**Cavia porcellus PTGIS (Uncharacterized protein)**

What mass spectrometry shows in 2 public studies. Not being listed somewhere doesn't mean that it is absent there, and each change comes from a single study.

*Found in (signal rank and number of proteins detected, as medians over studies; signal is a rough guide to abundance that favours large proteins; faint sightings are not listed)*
sclera: #360 of 6100 (1 study)
choroid: #2000 of 6700 (1 study)

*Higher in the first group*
aortic constriction plus isoproterenol heart failure vs sham control [left ventricle free wall of guinea pig hearts]: 1.6x (n=4)